Title: BSPRY – B box and SPRY domain-containing protein in Homo sapiens

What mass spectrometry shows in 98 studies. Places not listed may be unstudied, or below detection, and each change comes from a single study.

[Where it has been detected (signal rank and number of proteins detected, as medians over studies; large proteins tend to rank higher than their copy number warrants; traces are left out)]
nasal epithelium ALI culture	rank 1700 of 4300 (1 study)
nasal epithelium ALI culture (Homo sapiens with Severe acute respiratory syndrome coronavirus 2)	rank 1700 of 4300 (1 study)
prostate cancer organoids	rank 2500 of 7100 (1 study)
mobilized peripheral blood CD34+ cells	rank 2700 of 8300 (1 study)
KM12L4a cells	rank 2300 of 5600 (1 study)
iPSC-derived cardiomyocytes	rank 3200 of 11000 (1 study)
breast tumor	rank 2700 of 6700 (1 study)
substantia nigra	rank 2400 of 5200 (1 study)
mammary xenograft tumor (Homo sapiens with Mus musculus)	rank 3100 of 8100 (1 study)
H441 cells	rank 3000 of 7600 (3 studies, 2000 to 3700)
Purkinje cells	rank 2000 of 3400 (1 study)
CD34+ hematopoietic stem/progenitor cells	rank 3000 of 7000 (1 study)
colon goblet cells	rank 2900 of 6800 (1 study)
BT-20 cells	rank 3400 of 8100 (1 study)
KM12 cells	rank 2400 of 4300 (1 study)
exocrine pancreas	rank 2900 of 5800 (2 studies, 2200 to 3500)
esophagus	rank 2900 of 6000 (1 study)
pancreatic neuroendocrine neoplasm	rank 3200 of 7000 (1 study)
MM.1S cells	rank 3300 of 7000 (3 studies, 3200 to 4300)
colon organoids	rank 3400 of 7500 (1 study)
OE19 cells	rank 2300 of 3200 (1 study)
MCF7 and T47D cells	rank 3500 of 7400 (1 study)
NCI-H660 cells	rank 4100 of 9500 (1 study)
MCF-7 cells	rank 3700 of 7600 (10 studies, middle half 3500 to 4600)
pancreatic islets	rank 3300 of 5800 (2 studies, 2100 to 4400)
Capan-2 cells	rank 3000 of 4900 (1 study)
peripheral blood leukocytes	rank 2800 of 4100 (1 study)
colorectal tumor	rank 4400 of 10000 (1 study)
intestinal epithelial cell monolayers	rank 3300 of 5500 (1 study)
enteroids	rank 3500 of 6300 (1 study)
HCT116 cells	rank 3700 of 6700 (3 studies, 3000 to 6400)
MDA-MB-468 cells	rank 3700 of 6700 (3 studies, 3600 to 5400)
lung	rank 4600 of 9800 (2 studies, 4200 to 5000)
transplanted colon organoids	rank 3200 of 4700 (1 study)
OE33 cells	rank 3500 of 5500 (1 study)
KM12C cells	rank 3900 of 6800 (1 study)
DLD-1 cells	rank 4600 of 9300 (2 studies, 4200 to 5000)
intestinal organoid monolayers (Homo sapiens with microbial community)	rank 3900 of 6300 (1 study)
kidney tubulointerstitium	rank 4000 of 6800 (1 study)
A431 cells	rank 4400 of 8000 (2 studies, 3900 to 5000)
pancreas	rank 3900 of 6200 (3 studies, 3000 to 4100)
patient-derived tumoroids	rank 4100 of 6600 (1 study)
exocrine pancreas parenchyma	rank 3900 of 5900 (1 study)
skin organoid epidermis	rank 4300 of 7100 (1 study)
GP2d cells	rank 4200 of 6700 (1 study)
KM12SM cells	rank 4200 of 6700 (1 study)
T47D cells	rank 4300 of 6900 (1 study)
colorectal cancer organoids	rank 4100 of 6400 (1 study)
HT-29 cells	rank 4900 of 9100 (3 studies, 4000 to 5200)
tumor	rank 4100 of 6200 (1 study)
organotypic epidermis	rank 4300 of 6700 (1 study)
LS180 cells	rank 5500 of 11000 (1 study)
Calu-3 cells	rank 4600 of 7400 (1 study)
Jurkat cells	rank 4700 of 7500 (1 study)
mesenchymal stem cells	rank 4700 of 7500 (1 study)
jejunal enterocytes	rank 4300 of 6200 (1 study)
NALM-6 cells	rank 5000 of 8100 (1 study)
EBC-1 cells	rank 4800 of 7100 (1 study)
Calu-3 cells (Homo sapiens with Severe acute respiratory syndrome coronavirus 2)	rank 4900 of 7400 (2 studies)
SNU-C5 cells	rank 5200 of 8000 (1 study)
SNU-C5 cells (Homo sapiens with Escherichia coli)	rank 5500 of 9100 (1 study)
NCI-H1568 cells	rank 4900 of 7200 (1 study)
SW1463 cells	rank 5500 of 8600 (1 study)
LS1034 cells	rank 5300 of 7900 (1 study)
leukemic stem/progenitor cells	rank 5400 of 7800 (1 study)
LNCaP cells	rank 5700 of 8800 (1 study)
Merkel cell carcinoma xenograft tumor (Homo sapiens with Mus musculus)	rank 6900 of 11000 (1 study)
1321N1 cells	rank 7300 of 11000 (1 study)

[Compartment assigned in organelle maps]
nucleus (UniProt gives cytoplasm and membrane)	NCI-H1975 cells

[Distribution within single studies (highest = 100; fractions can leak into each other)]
endometrium cancer cell lines 100, large intestine cancer cell lines 73, stomach cancer cell lines 72, prostate cancer cell lines 68, down to soft tissue cancer cell lines 12
MCF7 cells 100, SK-BR-3 cells 85, LCC2 cells 69, HCC70 cells 66, down to BT-549 cells 26
HCC1143 cells 100, MCF7 cells 74, T47D cells 60, BT-20 cells 58, down to MDA-MB-157 cells 28
HCC2157 cells 100, HCC1599 cells 87, SUM185PE cells 49, HCC1937 cells 42, down to BT-549 cells 23
TMD5 cells 100, COG-LL-394h cells 63, MHH-CALL-4 cells 56, MHH-CALL-3 cells 55, down to 697 cells 7
MCF7 cells 100, A431 cells 47, Jurkat cells 18

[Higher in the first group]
primary B cells isolated from human peripheral blood and cultured | EBV infection (7 days) vs uninfected | 3.5x (n=3)
primary B cells isolated from human peripheral blood and cultured | EBV infection (14 days) vs uninfected | 5.8x (n=3)
primary B cells isolated from human peripheral blood and cultured | EBV infection (28 days) vs uninfected | 4.6x (n=3)
human HCT116 colorectal cancer cells | BRG1 knockout after 8 months vs early time point | 1.6x (n=2)
human HT29 colorectal cancer cells | PHD2 and GSTP1 double knockout vs control | 1.8x (n=3)
induced hepatocytes differentiated from human iPSCs in culture vs human induced pluripotent stem cells | induced hepatocytes vs iPSCs, both control | quantified only in iHep control (n=5)
human induced pluripotent stem cells differentiated into keratinocytes in culture | day 17 of differentiation vs day 0 | 3.5x (n=5)
human Ff-I01 iPSCs differentiated into hepatocyte-like cells in 2D culture | day 4 of differentiation vs day 0 iPSCs | 2.3x (n=2)
human Ff-I01 iPSCs differentiated into hepatocyte-like cells in 2D culture | day 7 of differentiation vs day 0 iPSCs | 3.8x (n=3)
human Ff-I01 iPSCs differentiated into hepatocyte-like cells in 2D culture | day 9 of differentiation vs day 0 iPSCs | 3.6x (n=3)
human Ff-I01 iPSCs differentiated into hepatocyte-like cells in 2D culture | day 11 of differentiation vs day 0 iPSCs | 4.2x (n=3); this study has 3 more such comparisons
human MCF7 breast cancer cells | long-term estrogen-deprived (LTED) cells in their own estrogen-free medium vs parental cells in normal medium | 2x (n=3)
human MCF7 breast cancer cells | long-term estrogen deprivation vs parental regular medium | 1.8x (n=3)
human OCI-Ly18 diffuse large B cell lymphoma cells | EZH2 inhibitor vs DMSO | 2.2x (n=4)
human OCI-Ly18 diffuse large B cell lymphoma cells | DOT1L inhibitor plus EZH2 inhibitor vs DMSO | 1.8x (n=4)
human PaTu-8902 pancreatic cancer cells | 500 nM brequinar (7 days) vs DMSO | 2.3x (n=3)
human PaTu-8902 pancreatic cancer cells | 5 uM brequinar (7 days) vs DMSO | 3x (n=3)
human PC3 cells | compound T (48 h) vs DMSO | 1.8x (n=3)
human SW1222 colorectal cancer cells | hypoxia vs normoxia, both at pH 7.4 | 1.6x (n=3)
human SW1222 colorectal cancer cells | hypoxia vs normoxia, both at pH 6.4 | 1.8x (n=3)
human naive pluripotent stem cells differentiated in 2D culture toward trophectoderm | 2% DMSO vs N2B27 medium without DMSO | 2.9x

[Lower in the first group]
human Caco-2 cells | TNFa-mix vs untreated | quantified only in untreated (n=6)
human HCC827 lung adenocarcinoma cells | gefitinib-resistant HCC827/GR vs parental HCC827 | quantified only in HCC827 parental (n=3)
human HT-29 colorectal adenocarcinoma cells | 25 µM mitragynine (24 h) vs DMSO vehicle | quantified only in vehicle control (n=5)
human HT-29 colorectal adenocarcinoma cells | 50 µM mitragynine (24 h) vs DMSO vehicle | quantified only in vehicle control (n=5)
human induced pluripotent stem cells differentiated into keratinocytes in culture | passage 0 vs day 17 of differentiation | quantified only in Day 17 (n=5)
early-stage non-small cell lung cancer tumours | squamous cell carcinoma vs adenocarcinoma | 1.6x (n=32)
laser-microdissected cells from formalin-fixed prostate tissue of a patient with signet ring cell carcinoma | signet ring carcinoma cells vs non-cancerous epithelial cells | 1.8x (n=3)

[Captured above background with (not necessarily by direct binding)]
StcE E447D mucin pull-downs from human Capan-2 pancreatic cancer cell lysate vs human Capan-2 pancreatic cancer cell lysate | StcE E447D pull-down vs unenriched lysate | 16x (n=3)
affinity purifications from human OVCAR5 cells | PPP4R3A-Venus vs Venus alone, V5 control cells, untreated | 7.6x (n=3)
affinity purifications from human OVCAR5 cells | PPP4R3A-Venus vs Venus alone, V5-CT45 cells, untreated | 2.1x (n=3)